# Camlg – Guided entry of tail-anchored proteins factor CAMLG in Rattus norvegicus

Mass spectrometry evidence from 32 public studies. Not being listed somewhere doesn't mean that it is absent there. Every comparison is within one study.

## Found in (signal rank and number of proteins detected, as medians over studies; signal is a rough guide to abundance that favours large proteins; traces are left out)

* R28 cells  rank 1400 of 4200 (1 study)
* spinal cord  rank 1800 of 5700 (2 studies, 1400 to 2100)
* cortical neurons  rank 1800 of 4700 (1 study)
* bone marrow mesenchymal stromal cells  rank 2500 of 7300 (1 study)
* brain  rank 2400 of 6100 (2 studies, 2300 to 2600)
* hippocampus  rank 2800 of 6800 (4 studies, 1900 to 3100)
* cultured neuronal cells  rank 2700 of 6300 (1 study)
* spermatocytes  rank 2300 of 4300 (1 study)
* nucleus accumbens  rank 2700 of 5900 (2 studies, 2500 to 2900)
* testis  rank 2700 of 5600 (1 study)
* spermatids  rank 2300 of 4200 (1 study)
* cerebral cortex  rank 2300 of 3900 (1 study)
* medial amygdala  rank 2500 of 4500 (1 study)
* lateral septum  rank 2400 of 3800 (1 study)
* cardiomyocytes  rank 3000 of 5500 (1 study)
* INS-1E cells  rank 4100 of 10000 (1 study)
* neurointermediate lobe of pituitary  rank 3500 of 7400 (2 studies, 3300 to 3800)
* glomerulus  rank 3200 of 6200 (1 study)
* lung  rank 3700 of 7600 (2 studies, 3600 to 3800)
* kidney tubules  rank 3300 of 5900 (1 study)
* INS-1 cells  rank 3000 of 5000 (1 study)
* cerebellum molecular layer  rank 3600 of 5100 (1 study)
* kidney  rank 5200 of 7600 (2 studies, 4900 to 5400)

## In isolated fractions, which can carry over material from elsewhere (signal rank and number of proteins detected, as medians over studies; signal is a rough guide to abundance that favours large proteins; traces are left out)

* L6 myoblasts, membranes  rank 870 of 6200 (1 study)
* brain, synaptic vesicles  rank 900 of 3200 (1 study)
* INS-1E cells, membranes  rank 2000 of 9300 (1 study)

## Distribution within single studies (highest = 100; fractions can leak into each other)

* fractions of INS-1E cells: membranes 100, whole 34, nucleus 12

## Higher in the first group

* membrane-enriched fraction of rat L6 myoblast cell line differentiated into myotubes | 1 day of differentiation vs undifferentiated myoblasts | 1.3x (n=3)
* membrane-enriched fraction of rat L6 myoblast cell line differentiated into myotubes | 3 days of differentiation vs undifferentiated myoblasts | 1.3x (n=3)
* membrane-enriched fraction of rat L6 myoblast cell line differentiated into myotubes | 7-day myotubes vs undifferentiated myoblasts | 1.4x (n=3)

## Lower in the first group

* angiotumoroids of primary rat breast tumor cells co-cultured with adipose-derived microvascular fragments in low-attachment culture vs spheroids of primary rat breast tumor cells grown in low-attachment culture | angiotumoroid (tumor cells plus microvascular fragments) vs tumor cell spheroid | 2.7x (n=4)

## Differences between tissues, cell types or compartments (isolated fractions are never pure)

* Rattus norvegicus INS-1E cells | membrane fraction vs total lysate | 2.3x higher (n=3)
* Rattus norvegicus INS-1E cells | nucleus vs total lysate | 2.9x lower (n=3)
* Rattus norvegicus | testis vs kidney | 2.7x higher (n=4)

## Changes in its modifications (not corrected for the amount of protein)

* S147 phosphorylation (Q6DGG9): differentiated rat L6 myotubes | DNP vs untreated | 3.2x higher (n=4)
* S147 phosphorylation (Q6DGG9): differentiated rat L6 myotubes | aripiprazole vs untreated | 3.2x higher (n=4)
* S147 phosphorylation (Q6DGG9): differentiated rat L6 myotubes | hyperosmotic stress vs untreated | 4.8x higher (n=3)
* S38 phosphorylation (Q6DGG9): differentiated rat L6 myotubes | aripiprazole vs untreated | 2.4x lower (n=4)
* S88 phosphorylation (Q6DGG9): differentiated rat L6 myotubes | aripiprazole vs untreated | 3.5x lower (n=4)
* S88 phosphorylation (Q6DGG9): differentiated rat L6 myotubes | AICAR and A-769662 vs untreated | 2.1x lower (n=3)
* T16 phosphorylation (Q6DGG9): differentiated rat L6 myotubes | aripiprazole vs untreated | 2x lower (n=4)